## Rpl21 – Large ribosomal subunit protein eL21, Mus musculus (entries 1 to 265 of 530)

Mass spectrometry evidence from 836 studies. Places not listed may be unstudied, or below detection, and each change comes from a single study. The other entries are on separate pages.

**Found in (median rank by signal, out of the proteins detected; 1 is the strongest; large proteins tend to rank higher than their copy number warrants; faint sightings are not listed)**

CGR8 cells; rank 53 of 6000 (1 study)
IMG microglial cells; rank 82 of 7700 (2 studies, 61 to 100)
small cell lung cancer cells; rank 82 of 5700 (1 study)
BMA3.1A7 cells; rank 100 of 5500 (1 study)
Paneth cells (Mus musculus with Salmonella enterica); rank 91 of 4600 (1 study)
Paneth cells; rank 96 of 4600 (1 study)
GT1-7 cells; rank 90 of 3700 (1 study)
BV-2 cells; rank 120 of 6000 (5 studies, 72 to 280)
intestinal epithelial cells; rank 130 of 7300 (1 study)
reticulocytes; rank 76 of 2000 (1 study)
cancer-associated fibroblasts; rank 140 of 5500 (1 study)
cultured microglia; rank 160 of 7000 (1 study)
Hepa 1-6 cells; rank 170 of 7800 (1 study)
posterior presomitic mesoderm; rank 170 of 7400 (1 study)
J774A.1 cells; rank 120 of 3200 (2 studies, 80 to 150)
Hoxb8-derived macrophages; rank 160 of 5100 (2 studies, 83 to 230)
anterior presomitic mesoderm; rank 200 of 7500 (1 study)
N9 microglia; rank 180 of 6300 (1 study)
pluripotent stem cells; rank 190 of 7000 (1 study)
E0771 cells; rank 190 of 6000 (1 study)
somites; rank 210 of 7500 (1 study)
primary myoblasts; rank 180 of 5000 (2 studies, 72 to 280)
spinal cord macrophages; rank 230 of 8400 (1 study)
neuroblastoma tumor; rank 230 of 8200 (2 studies, 140 to 320)
Pfa1 embryonic fibroblasts; rank 110 of 1900 (1 study)
MEF cells; rank 190 of 5100 (1 study)
CD8+ T cells; rank 220 of 6500 (15 studies, middle half 170 to 300)
hematopoietic progenitor cells; rank 220 of 6600 (1 study)
Th2 cells; rank 240 of 7200 (2 studies, 180 to 300)
activated T cells; rank 140 of 2300 (1 study)
embryonic stem cells; rank 200 of 4900 (26 studies, middle half 140 to 340)
tenocytes; rank 230 of 6200 (1 study)
NSC-34 cells; rank 230 of 6300 (1 study)
pancreas; rank 190 of 4000 (4 studies, 100 to 320)
embryonic fibroblasts; rank 210 of 4800 (26 studies, middle half 170 to 400)
marginal zone B cells; rank 220 of 4900 (1 study)
splenic marginal zone B cells; rank 220 of 4900 (1 study)
dorsal root ganglion; rank 280 of 7900 (3 studies, 100 to 1900)
lineage-negative bone marrow cells; rank 200 of 4000 (1 study)
KP-1 cells; rank 190 of 3600 (1 study)
peritoneal macrophages; rank 260 of 6800 (1 study)
mIMCD-3 cells; rank 230 of 5100 (2 studies, 160 to 300)
LM3 cells; rank 250 of 5800 (1 study)
colon (Mus musculus with Citrobacter rodentium); rank 220 of 4700 (1 study)
Neuro-2a cells; rank 190 of 3500 (3 studies, 130 to 440)
bone marrow inflammatory monocytes; rank 270 of 6700 (1 study)
preCFU-E bone marrow progenitors; rank 220 of 4400 (1 study)
leukemia stem cells; rank 260 of 6100 (2 studies, 130 to 390)
C2C12 cells; rank 260 of 6100 (2 studies, 170 to 350)
bone marrow-derived macrophages (Mus musculus with Mycobacterium avium); rank 160 of 2100 (1 study)
Hoxb8 progenitor cells; rank 240 of 4800 (1 study)
head; rank 270 of 5800 (1 study)
Renca cells; rank 110 of 920 (1 study)
3T3-L1 adipocytes; rank 190 of 3000 (1 study)
Pfa1 cells; rank 230 of 4100 (1 study)
stomach; rank 320 of 7700 (3 studies, 160 to 390)
cerebral microvessels; rank 180 of 2300 (1 study)
osteoclasts; rank 210 of 3400 (1 study)
immortalized macrophages; rank 220 of 3400 (2 studies, 99 to 330)
forebrain excitatory neurons; rank 260 of 4700 (1 study)
kidney medullary cells; rank 240 of 4200 (1 study)
primary neurons; rank 360 of 9200 (1 study)
γδT17 cells; rank 300 of 6100 (1 study)
submandibular gland; rank 240 of 3900 (1 study)
CT26 cells; rank 180 of 2100 (1 study)
immortalized bone marrow-derived macrophages; rank 260 of 4400 (5 studies, 100 to 760)
spermatogonia; rank 300 of 5900 (2 studies, 240 to 350)
natural killer cells; rank 260 of 4600 (1 study)
Th17 cells; rank 270 of 4600 (2 studies, 240 to 300)
MutuDC cells; rank 320 of 6400 (1 study)
cortical projection neurons; rank 150 of 1400 (1 study)
muscle-tendon junction; rank 240 of 3400 (1 study)
T-cell blasts; rank 260 of 4100 (1 study)
blood myeloid cells; rank 320 of 6000 (1 study)
RAW264.7 cells (Mus musculus with Streptococcus suis); rank 220 of 2800 (1 study)
retinal progenitor cells; rank 290 of 4700 (1 study)
NIH-3T3 cells; rank 270 of 4100 (10 studies, middle half 230 to 360)
pancreatic epithelial cells; rank 310 of 5400 (1 study)
thymus; rank 380 of 7800 (3 studies, 250 to 450)
induced regulatory T cells; rank 260 of 3800 (1 study)
intestinal juice; rank 83 of 360 (1 study)
paw skin; rank 360 of 6900 (2 studies, 330 to 400)
calvarial osteoblasts; rank 300 of 4800 (1 study)
neural stem cells; rank 280 of 4000 (3 studies, 230 to 420)
Y1 cells; rank 260 of 3400 (1 study)
lens; rank 250 of 3100 (2 studies, 170 to 320)
mammary tumor cells; rank 230 of 2800 (2 studies, 210 to 260)
pancreatic cancer cells; rank 380 of 7100 (1 study)
CLU177 cells; rank 290 of 4100 (1 study)
spleen; rank 360 of 6300 (12 studies, middle half 240 to 540)
pre-B cells; rank 250 of 3000 (2 studies, 190 to 310)
RAW264.7 cells; rank 320 of 4900 (5 studies, 98 to 560)
C2C12 myoblasts; rank 190 of 1700 (1 study)
bone marrow; rank 310 of 4400 (4 studies, 140 to 660)
large intestine; rank 400 of 7300 (1 study)
MIN6 cells; rank 360 of 5600 (2 studies, 220 to 500)
Ba/F3 cells; rank 340 of 4900 (3 studies, 330 to 450)
gastruloids; rank 350 of 5000 (1 study)
EpH4 cells; rank 210 of 1800 (1 study)
muscle stem cells; rank 390 of 5900 (2 studies, 200 to 570)
pancreatic cancer organoids; rank 370 of 5100 (1 study)
preMegE bone marrow progenitors; rank 340 of 4200 (1 study)
cytotoxic T cells; rank 430 of 6600 (5 studies, 310 to 810)
alveolar macrophages; rank 330 of 4000 (1 study)
activated B cells; rank 470 of 7800 (2 studies, 290 to 640)
bone marrow monocytes; rank 340 of 4100 (1 study)
small intestine epithelium; rank 350 of 4200 (2 studies, 340 to 360)
KPK cells; rank 330 of 3700 (1 study)
mast cells; rank 440 of 6600 (1 study)
J774A.1 cells (Mus musculus with Mycobacterium smegmatis); rank 110 of 390 (1 study)
bEnd.3 cells; rank 410 of 5300 (2 studies, 330 to 480)
naive CD8+ T cells; rank 380 of 4700 (2 studies, 230 to 540)
spinal cord stem cell cultures; rank 390 of 4900 (1 study)
cardiac outflow tract; rank 440 of 6200 (1 study)
liver-recruited macrophages; rank 380 of 4600 (1 study)
RIL-175 cells; rank 250 of 1900 (1 study)
sublingual gland; rank 360 of 3900 (1 study)
prostate; rank 320 of 3100 (2 studies, 250 to 400)
blood progenitor cells; rank 530 of 8300 (1 study)
spermatocytes; rank 500 of 7000 (1 study)
pancreatic islets; rank 440 of 5500 (7 studies, 120 to 950)
muscle satellite cells; rank 310 of 2700 (1 study)
Purkinje cells; rank 310 of 2600 (1 study)
fibroblasts; rank 480 of 6400 (2 studies, 350 to 610)
kidney glomerulus; rank 580 of 8800 (1 study)
cecal submucosal edema; rank 280 of 2100 (1 study)
AML12 cells; rank 400 of 4100 (3 studies, 330 to 730)
LSK hematopoietic stem and progenitor cells; rank 250 of 1500 (1 study)
lung adenocarcinoma cells; rank 480 of 5500 (1 study)
adipose tissue; rank 520 of 6500 (1 study)
spinal cord neural stem cells; rank 470 of 5400 (1 study)
blastocyst; rank 420 of 4200 (5 studies, 190 to 710)
intestinal organoids; rank 440 of 4600 (3 studies, 360 to 450)
lymph node T cells; rank 550 of 7000 (1 study)
bone marrow pro/pre-B cells; rank 430 of 4200 (1 study)
macrophages; rank 490 of 5500 (2 studies, 150 to 830)
orthotopic ovarian tumor; rank 200 of 930 (1 study)
bone marrow-derived dendritic cells (Mus musculus with Murine coronavirus); rank 340 of 2600 (1 study)
calvaria; rank 460 of 4600 (1 study)
preosteoclasts; rank 520 of 5600 (1 study)
T cells; rank 500 of 5100 (4 studies, 160 to 770)
splenic red pulp macrophages; rank 560 of 6400 (1 study)
activated splenocytes; rank 500 of 5000 (1 study)
distal colon; rank 550 of 6000 (1 study)
Hoxb8-derived neutrophils; rank 450 of 3900 (1 study)
lymph node fibroblastic reticular cells; rank 380 of 2800 (1 study)
jejunum; rank 540 of 5400 (3 studies, 340 to 680)
embryo; rank 540 of 5400 (2 studies, 190 to 890)
iKras PDAC cells; rank 530 of 5100 (1 study)
lung tumor-derived cells; rank 320 of 1800 (1 study)
hippocampal neurons; rank 640 of 7300 (2 studies, 540 to 740)
neocortex; rank 550 of 5100 (1 study)
proximal colon; rank 600 of 5900 (1 study)
pancreatic ductal adenocarcinoma xenograft (Homo sapiens with Mus musculus); rank 410 of 2800 (1 study)
gonadal adipose tissue; rank 620 of 6400 (1 study)
morula; rank 460 of 3500 (2 studies, 410 to 510)
kidney tubules; rank 610 of 6100 (2 studies, 580 to 640)
forepaw; rank 460 of 3500 (1 study)
colon; rank 470 of 3400 (11 studies, middle half 450 to 580)
CD4+ T cells; rank 630 of 6100 (9 studies, middle half 330 to 680)
MPC3 cells; rank 410 of 2500 (1 study)
hepatoma cells; rank 750 of 8600 (1 study)
pericytes; rank 580 of 5000 (1 study)
abscess interface (Mus musculus with Staphylococcus aureus); rank 380 of 2200 (1 study)
thoracic aorta; rank 730 of 7900 (1 study)
blood basophils; rank 500 of 3700 (1 study)
embryonic cerebral cortex; rank 650 of 6200 (2 studies, 580 to 720)
kidney cortex; rank 350 of 1800 (1 study)
B16-F10 cells; rank 720 of 7400 (1 study)
kidney (Mus musculus with Mouse kidney parvovirus); rank 380 of 2100 (1 study)
microglia; rank 650 of 6000 (9 studies, middle half 340 to 1300)
lung tumor; rank 600 of 5000 (2 studies, 250 to 950)
frontal cortex; rank 630 of 5400 (2 studies, 410 to 840)
neural progenitor cells; rank 420 of 2400 (3 studies, 260 to 660)
olfactory bulb; rank 620 of 5200 (2 studies, 470 to 760)
back skin; rank 520 of 3600 (1 study)
NCU10K cells; rank 520 of 3600 (1 study)
reprogrammed hepatocytes; rank 540 of 3800 (1 study)
cardiac endothelial cells; rank 410 of 2100 (1 study)
cortical astrocytes; rank 550 of 3900 (2 studies, 330 to 770)
dentate gyrus; rank 550 of 3800 (2 studies, 440 to 670)
colon crypt stem cells; rank 360 of 1600 (1 study)
liver; rank 610 of 4500 (93 studies, middle half 410 to 800)
gonadal white adipocytes; rank 790 of 7600 (1 study)
peritoneal exudate cells; rank 630 of 4700 (1 study)
spleen B cells; rank 710 of 5900 (2 studies, 420 to 990)
ileum; rank 580 of 3800 (2 studies, 400 to 750)
cortical neurons; rank 670 of 4900 (9 studies, middle half 440 to 770)
forearm bone; rank 770 of 6400 (1 study)
skin; rank 490 of 2600 (4 studies, 220 to 930)
inhibitory forebrain neurons; rank 590 of 3800 (1 study)
colon epithelial cells; rank 680 of 4700 (5 studies, 260 to 1900)
cerebellum; rank 660 of 4500 (10 studies, middle half 340 to 1000)
intestine; rank 770 of 6000 (4 studies, 370 to 920)
fetal liver HSPCs; rank 610 of 3800 (1 study)
splenic CD4+ T cells; rank 410 of 1700 (1 study)
glomerulus; rank 640 of 4200 (5 studies, 330 to 1600)
cecum; rank 650 of 4200 (1 study)
pulmonary artery smooth muscle cells; rank 470 of 2200 (1 study)
colon absorptive progenitor cells; rank 410 of 1600 (1 study)
AML cells; rank 760 of 5600 (1 study)
mesangial cells; rank 610 of 3500 (1 study)
right ventricle; rank 720 of 4900 (3 studies, 680 to 940)
cochlea; rank 400 of 1500 (1 study)
embryo head; rank 900 of 7400 (1 study)
bone marrow-derived macrophages; rank 640 of 3600 (13 studies, middle half 450 to 760)
kidney abscess (Mus musculus with Staphylococcus aureus); rank 490 of 2100 (1 study)
pelvis; rank 840 of 6100 (1 study)
gastric epithelial cells; rank 720 of 4400 (1 study)
right atrium; rank 800 of 5500 (2 studies, 580 to 1000)
late 1-cell embryo; rank 790 of 5200 (2 studies, 660 to 910)
left atrium; rank 800 of 5300 (2 studies, 530 to 1100)
heart left ventricle; rank 750 of 4600 (4 studies, 320 to 800)
glomerular endothelial cells; rank 700 of 4000 (1 study)
Hoxb8-FL cells; rank 570 of 2600 (1 study)
intestinal crypts; rank 700 of 3800 (2 studies, 400 to 1000)
neural retina; rank 900 of 6200 (2 studies, 860 to 950)
lung; rank 840 of 5400 (20 studies, middle half 560 to 1300)
skin fibroblasts; rank 850 of 5400 (1 study)
bone marrow-derived dendritic cells; rank 630 of 2900 (2 studies, 450 to 800)
MII oocytes; rank 840 of 5200 (3 studies, 730 to 1500)
tibialis anterior muscle; rank 520 of 2000 (3 studies, 480 to 580)
granulosa cells; rank 670 of 3200 (1 study)
oocytes and preimplantation embryos; rank 600 of 2600 (1 study)
round spermatids; rank 930 of 6100 (2 studies, 890 to 970)
cortical neurons (Mus musculus with West Nile virus); rank 840 of 4800 (1 study)
middle cerebral artery; rank 400 of 1100 (1 study)
8-cell embryo; rank 750 of 3900 (2 studies, 530 to 970)
kidney; rank 860 of 5100 (22 studies, middle half 550 to 1100)
suprachiasmatic nucleus; rank 470 of 1500 (1 study)
oocytes; rank 560 of 2000 (7 studies, 200 to 1100)
lung neutrophils; rank 790 of 4000 (2 studies, 400 to 1200)
epididymal white adipose tissue; rank 870 of 4800 (5 studies, 220 to 2800)
lens fiber cells; rank 600 of 2300 (1 study)
femur; rank 990 of 6200 (1 study)
brainstem; rank 890 of 5000 (2 studies, 230 to 1500)
glomeruli; rank 1300 of 9700 (1 study)
brain endothelial cells; rank 840 of 4300 (5 studies, 270 to 1300)
colon secretory progenitor cells; rank 430 of 1100 (1 study)
bone marrow stromal cells; rank 370 of 800 (1 study)
C2C12 myotubes; rank 790 of 3700 (4 studies, 95 to 1000)
colon enterocytes; rank 510 of 1500 (1 study)
motor cortex; rank 600 of 2100 (1 study)
heart; rank 820 of 3800 (30 studies, middle half 580 to 1000)
left ventricle; rank 940 of 4800 (5 studies, 550 to 1400)
brown adipose tissue; rank 890 of 4300 (11 studies, middle half 820 to 1100)
ovary; rank 1100 of 6900 (2 studies, 1100 to 1200)
cortical cultures; rank 700 of 2700 (2 studies, 210 to 1200)
muscle; rank 800 of 3500 (2 studies, 800 to 810)
skeletal muscle; rank 780 of 3300 (15 studies, middle half 530 to 850)
cardiomyocytes; rank 580 of 1800 (3 studies, 390 to 1200)
hematopoietic stem cells; rank 540 of 1500 (3 studies, 420 to 630)
subcutaneous white adipose tissue; rank 1100 of 6100 (3 studies, 760 to 1600)
superior mesenteric artery; rank 680 of 2400 (1 study)
TtT/GF cells; rank 610 of 2000 (1 study)
hippocampal CA pyramidal cell layer; rank 850 of 3800 (1 study)
spleen T cells; rank 800 of 3300 (1 study)
LLC cells; rank 1000 of 5500 (1 study)
small intestine; rank 1100 of 6000 (2 studies, 500 to 1700)
diaphragm; rank 1100 of 6100 (1 study)
forebrain; rank 990 of 4700 (2 studies, 900 to 1100)
late 2-cell embryo; rank 1000 of 5200 (2 studies, 940 to 1200)
retina; rank 970 of 4400 (13 studies, middle half 560 to 1100)
soleus muscle; rank 1000 of 4800 (5 studies, 790 to 1300)
colonic mucus; rank 580 of 1500 (1 study)